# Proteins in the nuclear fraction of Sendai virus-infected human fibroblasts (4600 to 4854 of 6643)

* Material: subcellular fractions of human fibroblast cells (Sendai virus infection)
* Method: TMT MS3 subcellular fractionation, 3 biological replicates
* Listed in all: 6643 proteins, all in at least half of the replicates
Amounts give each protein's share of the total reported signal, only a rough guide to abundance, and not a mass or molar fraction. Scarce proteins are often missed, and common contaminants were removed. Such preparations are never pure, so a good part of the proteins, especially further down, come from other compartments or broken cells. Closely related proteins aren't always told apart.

IPO8 (Importin-8) [O15397]: 36 ppm, known location: cytoplasm and nucleus; TRAF1 (TNF receptor-associated factor 1) [Q13077]: 36 ppm; C19orf25 (UPF0449 protein C19orf25) [Q9UFG5]: 36 ppm; RLF (Zinc finger protein Rlf) [Q13129]: 36 ppm, known location: nucleus; ITM2C (Integral membrane protein 2C) [Q9NQX7]: 36 ppm, known location: lysosome and cell membrane; IMPDH1 (Inosine-5'-monophosphate dehydrogenase 1) [P20839]: 36 ppm, known location: cytoplasm and nucleus; ACOT8 (Acyl-coenzyme A thioesterase 8) [O14734]: 36 ppm, known location: peroxisome; PAK1 (Serine/threonine-protein kinase PAK 1) [Q13153]: 36 ppm, known location: cytoplasm and cell junction; MGRN1 (E3 ubiquitin-protein ligase MGRN1) [O60291]: 36 ppm, known location: early endosome and cytoplasm; CHSY1 (Chondroitin sulfate synthase 1) [Q86X52]: 35 ppm, known location: Golgi and secreted; METTL9 (Protein-L-histidine N-pros-methyltransferase) [Q9H1A3]: 35 ppm, known location: endoplasmic reticulum and mitochondrion; FDX1 (Adrenodoxin, mitochondrial) [P10109]: 35 ppm, known location: mitochondrion; ITPR1 (Inositol 1,4,5-trisphosphate-gated calcium channel ITPR1) [Q14643]: 35 ppm, known location: endoplasmic reticulum and cytoplasmic vesicle.
DHX35 (Probable ATP-dependent RNA helicase DHX35) [Q9H5Z1]: 35 ppm; PKP4 (Plakophilin-4) [Q99569]: 35 ppm, known location: cell junction and desmosome; MEAK7 (MTOR-associated protein MEAK7) [Q6P9B6]: 35 ppm, known location: membrane and cytoplasm; ATP7A (Copper-transporting ATPase 1) [Q04656]: 35 ppm, known location: Golgi and cell membrane; MPZL1 (Myelin protein zero-like protein 1) [O95297]: 35 ppm, known location: membrane; SNX7 (Sorting nexin-7) [Q9UNH6]: 35 ppm, known location: early endosome membrane; SNPH (Syntaphilin) [O15079]: 35 ppm, known location: membrane and synapse; KIF3A (Kinesin-like protein KIF3A) [Q9Y496]: 35 ppm, known location: cytoplasm and cytoskeleton; CLEC16A (Protein CLEC16A) [Q2KHT3]: 35 ppm, known location: endosome membrane and lysosome; UVRAG (UV radiation resistance-associated gene protein) [Q9P2Y5]: 35 ppm, known location: late endosome and lysosome; SSH1 (Protein phosphatase Slingshot homolog 1) [Q8WYL5]: 35 ppm, known location: cytoplasm and cytoskeleton; TRAF7 (E3 ubiquitin-protein ligase TRAF7) [Q6Q0C0]: 35 ppm, known location: cytoplasmic vesicle and cytoplasm; PPP6R1 (Serine/threonine-protein phosphatase 6 regulatory subunit 1) [Q9UPN7]: 35 ppm, known location: cytoplasm.
NR2F2 (COUP transcription factor 2) [P24468]: 35 ppm, known location: nucleus; TMEM192 (Transmembrane protein 192) [Q8IY95]: 35 ppm, known location: lysosome and late endosome; NIN (Ninein) [Q8N4C6]: 35 ppm, known location: cytoplasm and cytoskeleton; CRTC2 (CREB-regulated transcription coactivator 2) [Q53ET0]: 35 ppm, known location: cytoplasm and nucleus; DMXL1 (DmX-like protein 1) [Q9Y485]: 35 ppm; SELENOM (Selenoprotein M) [Q8WWX9]: 35 ppm, known location: cytoplasm and perinuclear region; DNAAF10 (Dynein axonemal assembly factor 10) [Q96MX6]: 35 ppm, known location: dynein axonemal particle; RNF113A (E3 ubiquitin-protein ligase RNF113A) [O15541]: 35 ppm, known location: nucleus; CHST3 (Carbohydrate sulfotransferase 3) [Q7LGC8]: 35 ppm, known location: Golgi; CD276 (CD276 antigen) [Q5ZPR3]: 35 ppm, known location: membrane; CHRAC1 (Chromatin accessibility complex protein 1) [Q9NRG0]: 35 ppm, known location: nucleus; UBL4A (Ubiquitin-like protein 4A) [P11441]: 35 ppm, known location: cytoplasm and cytosol; PIK3CA (Phosphatidylinositol 4,5-bisphosphate 3-kinase catalytic subunit alpha isoform) [P42336]: 35 ppm.
EDRF1 (Erythroid differentiation-related factor 1) [Q3B7T1]: 35 ppm, known location: nucleus; PDPK1 (3-phosphoinositide-dependent protein kinase 1) [O15530]: 35 ppm, known location: cytoplasm and nucleus; PTPA (Serine/threonine-protein phosphatase 2A activator) [Q15257]: 35 ppm, known location: cytoplasm and nucleus; UQCC1 (Ubiquinol-cytochrome c reductase complex assembly factor 1) [Q9NVA1]: 35 ppm, known location: mitochondrion and cytoplasmic vesicle; PHLDA3 (Pleckstrin homology-like domain family A member 3) [Q9Y5J5]: 35 ppm, known location: cytoplasm and membrane; DAGLB (Diacylglycerol lipase-beta) [Q8NCG7]: 35 ppm, known location: cell membrane; LTV1 (Protein LTV1 homolog) [Q96GA3]: 35 ppm, known location: cytoplasm; UXS1 (UDP-glucuronic acid decarboxylase 1) [Q8NBZ7]: 35 ppm, known location: Golgi; PLAT (Tissue-type plasminogen activator) [P00750]: 35 ppm, known location: secreted and extracellular space; MED20 (Mediator of RNA polymerase II transcription subunit 20) [Q9H944]: 35 ppm, known location: nucleus; EEF1E1 (Eukaryotic translation elongation factor 1 epsilon-1) [O43324]: 35 ppm, known location: cytoplasm and cytosol; HUS1 (Checkpoint protein HUS1) [O60921]: 35 ppm, known location: nucleus and cytoplasm; PPP3CB (Serine/threonine-protein phosphatase 2B catalytic subunit beta isoform) [P16298]: 35 ppm, known location: cytoplasm.
MLYCD (Malonyl-CoA decarboxylase, mitochondrial) [O95822]: 35 ppm, known location: cytoplasm and mitochondrion; COQ9 (Ubiquinone biosynthesis protein COQ9, mitochondrial) [O75208]: 35 ppm, known location: mitochondrion; TRMT112 (Multifunctional methyltransferase subunit TRM112-like protein) [Q9UI30]: 35 ppm, known location: nucleus and nucleoplasm; DCN (Decorin) [P07585]: 35 ppm, known location: secreted and extracellular space; SAR1B (Small COPII coat GTPase SAR1B) [Q9Y6B6]: 35 ppm, known location: endoplasmic reticulum and Golgi; NPHP3 (Nephrocystin-3) [Q7Z494]: 35 ppm, known location: cell projection and cilium; GCAT (2-amino-3-ketobutyrate coenzyme A ligase, mitochondrial) [O75600]: 35 ppm, known location: mitochondrion and nucleus; MPC2 (Mitochondrial pyruvate carrier 2) [O95563]: 35 ppm, known location: mitochondrion; ZNF346 (Zinc finger protein 346) [Q9UL40]: 35 ppm, known location: nucleus and nucleolus; UBL5 (Ubiquitin-like protein 5) [Q9BZL1]: 35 ppm, known location: cytoplasm and nucleus; OTUD6B (Deubiquitinase OTUD6B) [Q8N6M0]: 35 ppm; TSR3 (18S rRNA aminocarboxypropyltransferase) [Q9UJK0]: 34 ppm, known location: cytoplasm; PDCD4 (Programmed cell death protein 4) [Q53EL6]: 34 ppm, known location: nucleus and cytoplasm.
ARFRP1 (ADP-ribosylation factor-related protein 1) [Q13795]: 34 ppm, known location: Golgi; RPL26 (Large ribosomal subunit protein uL24) [P61254]: 34 ppm, known location: cytoplasm; ENTPD4 (Ectonucleoside triphosphate diphosphohydrolase 4) [Q9Y227]: 34 ppm, known location: cytoplasmic vesicle and autophagosome membrane; BAG4 (BAG family molecular chaperone regulator 4) [O95429]: 34 ppm, known location: cytoplasm; HSDL1 (Inactive hydroxysteroid dehydrogenase-like protein 1) [Q3SXM5]: 34 ppm, known location: mitochondrion; IPO11 (Importin-11) [Q9UI26]: 34 ppm, known location: cytoplasm and nucleus; STK25 (Serine/threonine-protein kinase 25) [O00506]: 34 ppm, known location: cytoplasm and Golgi; RAB15 (Ras-related protein Rab-15) [P59190]: 34 ppm, known location: cell membrane; HEATR6 (HEAT repeat-containing protein 6) [Q6AI08]: 34 ppm; FARP2 (FERM, ARHGEF and pleckstrin domain-containing protein 2) [O94887]: 34 ppm; MBLAC2 (Acyl-coenzyme A thioesterase MBLAC2) [Q68D91]: 34 ppm, known location: endoplasmic reticulum and cell membrane; WEE1 (Wee1-like protein kinase) [P30291]: 34 ppm, known location: nucleus; ICAM5 (Intercellular adhesion molecule 5) [Q9UMF0]: 34 ppm, known location: membrane.
QTRT1 (Queuine tRNA-ribosyltransferase catalytic subunit 1) [Q9BXR0]: 34 ppm, known location: cytoplasm and mitochondrion; PCDHGB4 (Protocadherin gamma-B4) [Q9UN71]: 34 ppm, known location: cell membrane; SENP7 (Sentrin-specific protease 7) [Q9BQF6]: 34 ppm, known location: cytoplasm; PKN1 (Serine/threonine-protein kinase N1) [Q16512]: 34 ppm, known location: cytoplasm and nucleus; APBB2 (Amyloid beta precursor protein binding family B member 2) [Q92870]: 34 ppm, known location: endoplasmic reticulum and Golgi; WDR77 (Methylosome protein WDR77) [Q9BQA1]: 34 ppm, known location: nucleus and cytoplasm; UQCRH (Cytochrome b-c1 complex subunit 6, mitochondrial) [P07919]: 34 ppm, known location: mitochondrion; SCAMP4 (Secretory carrier-associated membrane protein 4) [Q969E2]: 34 ppm, known location: membrane; WDR7 (WD repeat-containing protein 7) [Q9Y4E6]: 34 ppm; LAMP2 (Lysosome-associated membrane glycoprotein 2) [P13473]: 34 ppm, known location: lysosome and endosome membrane; MRI1 (Methylthioribose-1-phosphate isomerase) [Q9BV20]: 34 ppm, known location: nucleus and cytoplasm; CRYZL1 (Quinone oxidoreductase-like protein 1) [O95825]: 34 ppm, known location: early endosome; SEC14L1 (SEC14-like protein 1) [Q92503]: 34 ppm, known location: cytoplasm and Golgi.
LRP8 (Low-density lipoprotein receptor-related protein 8) [Q14114]: 34 ppm, known location: cell membrane and secreted; AK5 (Adenylate kinase isoenzyme 5) [Q9Y6K8]: 34 ppm, known location: cytoplasm; C6orf89 (Bombesin receptor-activated protein C6orf89) [Q6UWU4]: 34 ppm, known location: Golgi and midbody; ATG2B (Autophagy-related protein 2 homolog B) [Q96BY7]: 34 ppm, known location: preautophagosomal structure membrane and lipid droplet; RPS29 (Small ribosomal subunit protein uS14) [P62273]: 34 ppm, known location: cytoplasm and cytosol; TRIT1 (tRNA dimethylallyltransferase) [Q9H3H1]: 34 ppm, known location: mitochondrion and cytoplasm; PRDM10 (PR domain zinc finger protein 10) [Q9NQV6]: 34 ppm, seen in 2 of 3, known location: nucleus; HRAS (GTPase HRas) [P01112]: 34 ppm, known location: cell membrane and Golgi; FSD1 (Fibronectin type III and SPRY domain-containing protein 1) [Q9BTV5]: 34 ppm, known location: cytoplasm and cytoskeleton; KIFC3 (Kinesin-like protein KIFC3) [Q9BVG8]: 34 ppm, known location: cell junction and adherens junction; PRXL2C (Peroxiredoxin-like 2C) [Q7RTV5]: 34 ppm; TAF10 (Transcription initiation factor TFIID subunit 10) [Q12962]: 34 ppm, known location: nucleus; CNOT7 (CCR4-NOT transcription complex subunit 7) [Q9UIV1]: 34 ppm, known location: nucleus and cytoplasm.
PBDC1 (Protein PBDC1) [Q9BVG4]: 34 ppm; SCAPER (S phase cyclin A-associated protein in the endoplasmic reticulum) [Q9BY12]: 34 ppm, known location: endoplasmic reticulum and nucleus; DESI2 (Deubiquitinase DESI2) [Q9BSY9]: 34 ppm, known location: cytoplasm; AP5M1 (AP-5 complex subunit mu-1) [Q9H0R1]: 34 ppm, known location: cytoplasm and cytosol; PCDHGC3 (Protocadherin gamma-C3) [Q9UN70]: 34 ppm, known location: cell membrane; ETS1 (Protein C-ets-1) [P14921]: 34 ppm, known location: nucleus and cytoplasm; B4GALT1 (Beta-1,4-galactosyltransferase 1) [P15291]: 34 ppm, known location: Golgi and cell membrane; MRPL32 (Large ribosomal subunit protein bL32m) [Q9BYC8]: 34 ppm, known location: mitochondrion; ZCCHC24 (Zinc finger CCHC domain-containing protein 24) [Q8N2G6]: 34 ppm; PCGF5 (Polycomb group RING finger protein 5) [Q86SE9]: 34 ppm, known location: nucleus and nucleoplasm; GORAB (RAB6-interacting golgin) [Q5T7V8]: 34 ppm, known location: cytoplasm and Golgi; REEP4 (Receptor expression-enhancing protein 4) [Q9H6H4]: 34 ppm, known location: endoplasmic reticulum; MED30 (Mediator of RNA polymerase II transcription subunit 30) [Q96HR3]: 34 ppm, known location: nucleus.
TAF5 (Transcription initiation factor TFIID subunit 5) [Q15542]: 34 ppm, known location: nucleus; COX19 (Cytochrome c oxidase assembly protein COX19) [Q49B96]: 34 ppm, known location: cytoplasm and cytosol; RIOK2 (Serine/threonine-protein kinase RIO2) [Q9BVS4]: 34 ppm, known location: cytoplasm; LPCAT3 (Lysophospholipid acyltransferase 5) [Q6P1A2]: 34 ppm, known location: endoplasmic reticulum; SYNJ2BP (Synaptojanin-2-binding protein) [P57105]: 34 ppm, known location: mitochondrion; KLF16 (Krueppel-like factor 16) [Q9BXK1]: 34 ppm, known location: nucleus; TMUB1 (Transmembrane and ubiquitin-like domain-containing protein 1) [Q9BVT8]: 34 ppm, known location: membrane and postsynaptic cell membrane; STIM2 (Stromal interaction molecule 2) [Q9P246]: 34 ppm, known location: endoplasmic reticulum; LRP10 (Low-density lipoprotein receptor-related protein 10) [Q7Z4F1]: 34 ppm, known location: membrane and coated pit; TBC1D9B (TBC1 domain family member 9B) [Q66K14]: 34 ppm, known location: membrane; LIN7C (Protein lin-7 homolog C) [Q9NUP9]: 34 ppm, known location: cell membrane and basolateral cell membrane; PEX11B (Peroxisomal membrane protein 11B) [O96011]: 34 ppm, known location: peroxisome; STX10 (Syntaxin-10) [O60499]: 34 ppm, known location: Golgi.
CST3 (Cystatin-C) [P01034]: 34 ppm, known location: secreted; TKFC (Triokinase/FMN cyclase) [Q3LXA3]: 34 ppm; TMLHE (Trimethyllysine dioxygenase, mitochondrial) [Q9NVH6]: 34 ppm, known location: mitochondrion; BCAS3 (BCAS3 microtubule associated cell migration factor) [Q9H6U6]: 34 ppm, known location: nucleus and cytoplasm; LXN (Latexin) [Q9BS40]: 33 ppm, known location: cytoplasm; SLC5A3 (Sodium/myo-inositol cotransporter) [P53794]: 33 ppm, known location: apical cell membrane and basolateral cell membrane; PRAG1 (Inactive tyrosine-protein kinase PRAG1) [Q86YV5]: 33 ppm, known location: cytoplasm and cell junction; DENND4A (C-myc promoter-binding protein) [Q7Z401]: 33 ppm, known location: nucleus; GNB1L (Guanine nucleotide-binding protein subunit beta-like protein 1) [Q9BYB4]: 33 ppm, known location: cytoplasm and nucleus; ACOT13 (Acyl-coenzyme A thioesterase 13) [Q9NPJ3]: 33 ppm, seen in 2 of 3, known location: cytoplasm and cytosol; MED28 (Mediator of RNA polymerase II transcription subunit 28) [Q9H204]: 33 ppm, known location: nucleus and cytoplasm; DNAJB2 (DnaJ homolog subfamily B member 2) [P25686]: 33 ppm, known location: cytoplasm and nucleus; USF1 (Upstream stimulatory factor 1) [P22415]: 33 ppm, known location: nucleus.
TIPRL (TIP41-like protein) [O75663]: 33 ppm, known location: cytoplasm; PMM1 (Phosphomannomutase 1) [Q92871]: 33 ppm, known location: cytoplasm; DPY30 (Protein dpy-30 homolog) [Q9C005]: 33 ppm, known location: nucleus and Golgi; IFNGR1 (Interferon gamma receptor 1) [P15260]: 33 ppm, known location: cell membrane; POLD4 (DNA polymerase delta subunit 4) [Q9HCU8]: 33 ppm, known location: nucleus; ARL6IP1 (ADP-ribosylation factor-like protein 6-interacting protein 1) [Q15041]: 33 ppm, known location: endomembrane system and endoplasmic reticulum; CCND1 (G1/S-specific cyclin-D1) [P24385]: 33 ppm, known location: nucleus and cytoplasm; ZWILCH (Protein zwilch homolog) [Q9H900]: 33 ppm, known location: chromosome and centromere; PRKAB1 (5'-AMP-activated protein kinase subunit beta-1) [Q9Y478]: 33 ppm; MZT2A (Mitotic-spindle organizing protein 2A) [Q6P582]: 33 ppm, known location: cytoplasm and cytoskeleton; CCNYL1 (Cyclin-Y-like protein 1) [Q8N7R7]: 33 ppm, known location: cell membrane; MOB1B (MOB kinase activator 1B) [Q7L9L4]: 33 ppm, known location: cytoplasm and nucleus; NTM (Neurotrimin) [Q9P121]: 33 ppm, known location: cell membrane.
BCAM (Basal cell adhesion molecule) [P50895]: 33 ppm, known location: cell membrane; CTPS2 (CTP synthase 2) [Q9NRF8]: 33 ppm; ECD (Protein ecdysoneless homolog) [O95905]: 33 ppm, known location: cytoplasm and nucleus; TIMM8A (Mitochondrial import inner membrane translocase subunit Tim8 A) [O60220]: 33 ppm, known location: mitochondrion; TGS1 (Trimethylguanosine synthase) [Q96RS0]: 33 ppm, known location: cytoplasm and nucleus; ZNF24 (Zinc finger protein 24) [P17028]: 33 ppm, known location: nucleus; PHYH (Phytanoyl-CoA dioxygenase, peroxisomal) [O14832]: 33 ppm, known location: peroxisome; SIAE (Sialate O-acetylesterase) [Q9HAT2]: 33 ppm, known location: lysosome and cytoplasm; CLOCK (Circadian locomoter output cycles protein kaput) [O15516]: 33 ppm, seen in 2 of 3, known location: nucleus and cytoplasm; LAMTOR5 (Ragulator complex protein LAMTOR5) [O43504]: 33 ppm, known location: lysosome and cytoplasm; ZFYVE21 (Zinc finger FYVE domain-containing protein 21) [Q9BQ24]: 33 ppm, known location: cell junction and focal adhesion; ING2 (Inhibitor of growth protein 2) [Q9H160]: 33 ppm, seen in 2 of 3, known location: nucleus; PCBP4 (Poly(rC)-binding protein 4) [P57723]: 33 ppm, known location: cytoplasm.
KTI12 (Protein KTI12 homolog) [Q96EK9]: 33 ppm; LRIG3 (Leucine-rich repeats and immunoglobulin-like domains protein 3) [Q6UXM1]: 33 ppm, known location: cell membrane and cytoplasmic vesicle membrane; MAP3K6 (Mitogen-activated protein kinase kinase kinase 6) [O95382]: 33 ppm; VMA22 (Vacuolar ATPase assembly protein VMA22) [Q96NT0]: 33 ppm, known location: endosome and lysosome; BAG1 (BAG family molecular chaperone regulator 1) [Q99933]: 33 ppm, known location: nucleus and cytoplasm; C1orf198 (Uncharacterized protein C1orf198) [Q9H425]: 33 ppm, known location: cytoplasm; SCD5 (Stearoyl-CoA desaturase 5) [Q86SK9]: 33 ppm, known location: endoplasmic reticulum; OLFML3 (Olfactomedin-like protein 3) [Q9NRN5]: 33 ppm, known location: secreted; NISCH (Nischarin) [Q9Y2I1]: 33 ppm, known location: cell membrane and cytoplasm; DCTN5 (Dynactin subunit 5) [Q9BTE1]: 33 ppm, known location: cytoplasm and cytoskeleton; BROX (BRO1 domain-containing protein BROX) [Q5VW32]: 33 ppm, known location: nucleus; TBCC (Tubulin-specific chaperone C) [Q15814]: 33 ppm, known location: cytoplasm; ADGRA2 (Adhesion G protein-coupled receptor A2) [Q96PE1]: 33 ppm, known location: cell membrane and cell projection.
DPP7 (Dipeptidyl peptidase 2) [Q9UHL4]: 33 ppm, known location: lysosome and cytoplasmic vesicle; RABL6 (Rab-like protein 6) [Q3YEC7]: 33 ppm, known location: cytoplasm and nucleus; CEP97 (Centrosomal protein of 97 kDa) [Q8IW35]: 33 ppm, known location: cytoplasm and cytoskeleton; ZFPM2 (Zinc finger protein ZFPM2) [Q8WW38]: 33 ppm, known location: nucleus; TMEM97 (Sigma intracellular receptor 2) [Q5BJF2]: 33 ppm, known location: rough endoplasmic reticulum membrane and nucleus; MAP3K7 (Mitogen-activated protein kinase kinase kinase 7) [O43318]: 33 ppm, known location: cytoplasm and cell membrane; ANKRD27 (Ankyrin repeat domain-containing protein 27) [Q96NW4]: 33 ppm, known location: early endosome and late endosome; COX15 (Heme A synthase COX15) [Q7KZN9]: 33 ppm, known location: mitochondrion; ZSWIM8 (Zinc finger SWIM domain-containing protein 8) [A7E2V4]: 33 ppm, known location: cytoplasm and cytosol; ING1 (Inhibitor of growth protein 1) [Q9UK53]: 33 ppm, known location: nucleus; LRRC7 (Leucine-rich repeat-containing protein 7) [Q96NW7]: 33 ppm, known location: cytoplasm and postsynaptic density; LAYN (Layilin) [Q6UX15]: 33 ppm, known location: membrane; UNG (Uracil-DNA glycosylase) [P13051]: 33 ppm, known location: mitochondrion and nucleus.
FER (Tyrosine-protein kinase Fer) [P16591]: 32 ppm, known location: cytoplasm and cytoskeleton; R3HCC1 (R3H and coiled-coil domain-containing protein 1) [Q9Y3T6]: 32 ppm; PDE1C (Dual specificity calcium/calmodulin-dependent 3',5'-cyclic nucleotide phosphodiesterase 1C) [Q14123]: 32 ppm, known location: lysosome; NOCT (Nocturnin) [Q9UK39]: 32 ppm, known location: cytoplasm and nucleus; NUBPL (Iron-sulfur cluster transfer protein NUBPL) [Q8TB37]: 32 ppm, known location: mitochondrion; HAGH (Hydroxyacylglutathione hydrolase, mitochondrial) [Q16775]: 32 ppm, known location: mitochondrion and cytoplasm; SUOX (Sulfite oxidase, mitochondrial) [P51687]: 32 ppm, known location: mitochondrion; LCOR (Ligand-dependent corepressor) [Q96JN0]: 32 ppm, known location: nucleus; AGPAT1 (1-acyl-sn-glycerol-3-phosphate acyltransferase alpha) [Q99943]: 32 ppm, known location: endoplasmic reticulum; PLEKHO2 (Pleckstrin homology domain-containing family O member 2) [Q8TD55]: 32 ppm; AGAP3 (Arf-GAP with GTPase, ANK repeat and PH domain-containing protein 3) [Q96P47]: 32 ppm, known location: cytoplasm; MCL1 (Induced myeloid leukemia cell differentiation protein Mcl-1) [Q07820]: 32 ppm, known location: membrane and cytoplasm; ST3GAL1 (CMP-N-acetylneuraminate-beta-galactosamide-alpha-2,3-sialyltransferase 1) [Q11201]: 32 ppm, known location: Golgi and secreted.
YIPF3 (Protein YIPF3) [Q9GZM5]: 32 ppm, known location: cell membrane and cytoplasm; PSMB10 (Proteasome subunit beta type-10) [P40306]: 32 ppm, known location: cytoplasm and nucleus; UBXN6 (UBX domain-containing protein 6) [Q9BZV1]: 32 ppm, known location: cytoplasm and cytosol; GUK1 (Guanylate kinase) [Q16774]: 32 ppm, known location: photoreceptor inner segment and cytoplasm; FZD7 (Frizzled-7) [O75084]: 32 ppm, known location: cell membrane and endosome membrane; GGNBP2 (Gametogenetin-binding protein 2) [Q9H3C7]: 32 ppm, known location: cytoplasmic vesicle; NDUFB4 (NADH dehydrogenase [ubiquinone] 1 beta subcomplex subunit 4) [O95168]: 32 ppm, known location: mitochondrion; ZFYVE1 (Zinc finger FYVE domain-containing protein 1) [Q9HBF4]: 32 ppm, known location: Golgi and endoplasmic reticulum; ANGEL2 (Protein angel homolog 2) [Q5VTE6]: 32 ppm; RALGAPA1 (Ral GTPase-activating protein subunit alpha-1) [Q6GYQ0]: 32 ppm, known location: cytoplasm and nucleus; PI4KB (Phosphatidylinositol 4-kinase beta) [Q9UBF8]: 32 ppm, known location: endomembrane system and mitochondrion; THG1L (Probable tRNA(His) guanylyltransferase) [Q9NWX6]: 32 ppm, known location: cytoplasm and mitochondrion; EPHB4 (Ephrin type-B receptor 4) [P54760]: 32 ppm, known location: cell membrane.
PM20D2 (Xaa-Arg dipeptidase) [Q8IYS1]: 32 ppm; H3-3A (Histone H3.3) [P84243]: 32 ppm, known location: nucleus and chromosome; GINS4 (DNA replication complex GINS protein SLD5) [Q9BRT9]: 32 ppm, known location: nucleus and chromosome; UBE2E3 (Ubiquitin-conjugating enzyme E2 E3) [Q969T4]: 32 ppm, known location: nucleus and cytoplasm; BAX (Apoptosis regulator BAX) [Q07812]: 32 ppm, known location: mitochondrion and cytoplasm; RNASET2 (Ribonuclease T2) [O00584]: 32 ppm, known location: secreted and lysosome; COASY (Bifunctional coenzyme A synthase) [Q13057]: 32 ppm, known location: cytoplasm and mitochondrion; ITFG1 (T-cell immunomodulatory protein) [Q8TB96]: 32 ppm, known location: secreted and membrane; FAM210A (Protein FAM210A) [Q96ND0]: 32 ppm, known location: membrane and mitochondrion; FBXL6 (F-box/LRR-repeat protein 6) [Q8N531]: 32 ppm; PEX1 (Peroxisomal ATPase PEX1) [O43933]: 32 ppm, known location: cytoplasm and cytosol; BIN3 (Bridging integrator 3) [Q9NQY0]: 32 ppm, known location: cytoplasm and cytoskeleton; ABCB6 (ATP-binding cassette sub-family B member 6) [Q9NP58]: 32 ppm, known location: cell membrane and mitochondrion.
VMA12 (Vacuolar ATPase assembly protein VMA12) [Q8N511]: 32 ppm, known location: cytoplasmic vesicle and copi-coated vesicle membrane; CHMP2B (Charged multivesicular body protein 2b) [Q9UQN3]: 32 ppm, known location: cytoplasm and cytosol; CTSZ (Cathepsin Z) [Q9UBR2]: 32 ppm, known location: lysosome; TJAP1 (Tight junction-associated protein 1) [Q5JTD0]: 32 ppm, known location: Golgi and cell junction; RNF31 (E3 ubiquitin-protein ligase RNF31) [Q96EP0]: 32 ppm, known location: cytoplasm; THUMPD3 (tRNA (guanine(6)-N(2))-methyltransferase THUMP3) [Q9BV44]: 32 ppm, known location: cytoplasm; CDR2 (Cerebellar degeneration-related protein 2) [Q01850]: 32 ppm; NME7 (Nucleoside diphosphate kinase homolog 7) [Q9Y5B8]: 32 ppm, known location: cytoplasm and cytoskeleton; KATNA1 (Katanin p60 ATPase-containing subunit A1) [O75449]: 32 ppm, known location: cytoplasm and midbody; CTBS (Di-N-acetylchitobiase) [Q01459]: 32 ppm, known location: lysosome; RPIA (Ribose-5-phosphate isomerase) [P49247]: 32 ppm; OVCA2 (Esterase OVCA2) [Q8WZ82]: 32 ppm; ANTXR1 (Anthrax toxin receptor 1) [Q9H6X2]: 32 ppm, known location: cell membrane and cell projection.
THADA (tRNA (32-2'-O)-methyltransferase regulator THADA) [Q6YHU6]: 32 ppm; FLI1 (Friend leukemia integration 1 transcription factor) [Q01543]: 32 ppm, seen in 2 of 3, known location: nucleus; FTL (Ferritin light chain) [P02792]: 32 ppm, known location: cytoplasmic vesicle and autophagosome; CD99L2 (CD99 antigen-like protein 2) [Q8TCZ2]: 32 ppm, known location: cell membrane and cell junction; PYCR3 (Pyrroline-5-carboxylate reductase 3) [Q53H96]: 32 ppm, known location: cytoplasm; SUPT20H (Transcription factor SPT20 homolog) [Q8NEM7]: 32 ppm, known location: nucleus; GPR89A (Golgi pH regulator A) [B7ZAQ6]: 32 ppm, known location: Golgi; GPAA1 (GPI-anchor transamidase component GPAA1) [O43292]: 32 ppm, known location: endoplasmic reticulum.